Title: Caenorhabditis elegans panl-2 (PolyA-specific ribonuclease subunit panl-2)

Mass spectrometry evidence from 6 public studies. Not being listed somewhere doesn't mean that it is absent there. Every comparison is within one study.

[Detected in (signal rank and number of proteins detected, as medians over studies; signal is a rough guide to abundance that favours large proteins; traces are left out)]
young adult — no. 2300 of 5400 (1 study)
whole body — no. 3400 of 5300 (1 study)

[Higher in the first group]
insoluble protein aggregates from Caenorhabditis elegans; day 6 vs day 0, wild type: 2.8x (n=3)
whole Caenorhabditis elegans worms; ufd-3 mutant vs wild type: 2.5x (n=3)

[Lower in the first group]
soluble fraction of lysate from non-synchronized hsp-17 deletion Caenorhabditis elegans heated at 37 °C; added Hsp17 vs no added chaperone: 1.6x (n=4)
soluble fraction of lysate from non-synchronized hsp-17 deletion Caenorhabditis elegans heated at 37 °C; added Sip1 vs no added chaperone: 2x (n=4)

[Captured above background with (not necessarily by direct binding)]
antiserum co-immunoprecipitations from lysate of mixed-stage Caenorhabditis elegans worms; Hsp16.2 pull-down vs pre-immune serum control, at 37 °C: quantified only in Hsp16.2 37 °C (n=3)
oligo(dT) pull-downs from young adult wild-type Caenorhabditis elegans worms; UV-crosslinked vs non-crosslinked oligo(dT) capture, wild type: quantified only in WT crosslinked (n=2)